# Vascular endothelial growth factor A (Vegfa) in Rattus norvegicus

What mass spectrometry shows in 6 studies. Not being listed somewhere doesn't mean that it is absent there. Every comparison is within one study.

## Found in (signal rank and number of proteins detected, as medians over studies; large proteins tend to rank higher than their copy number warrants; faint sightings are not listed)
glomerulus | rank 2400 of 6200 (1 study)
neurointermediate lobe of pituitary | rank 3800 of 6800 (1 study)
INS-1E cells | rank 5400 of 10000 (1 study)
cultured neuronal cells | rank 4400 of 6300 (1 study)

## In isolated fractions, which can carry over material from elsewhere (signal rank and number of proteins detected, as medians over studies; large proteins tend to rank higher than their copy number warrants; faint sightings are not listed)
cultured neuronal cells, culture medium | rank 130 of 2900 (1 study)

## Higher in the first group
angiotumoroids of primary rat breast tumor cells co-cultured with adipose-derived microvascular fragments in low-attachment culture vs spheroids of primary rat breast tumor cells grown in low-attachment culture | angiotumoroid (tumor cells plus microvascular fragments) vs tumor cell spheroid | quantified only in Angiotumoroid (n=4)
membrane-enriched fraction of rat L6 myoblast cell line differentiated into myotubes | 7-day myotubes vs undifferentiated myoblasts | 1.6-fold (n=3)

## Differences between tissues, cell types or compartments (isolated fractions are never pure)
Rattus norvegicus INS-1E cells | cytoplasm vs total lysate | 5.9-fold lower (n=3)
Rattus norvegicus | tubules vs glomeruli, after ex vivo perifusion | quantified only in glomeruli (n=3)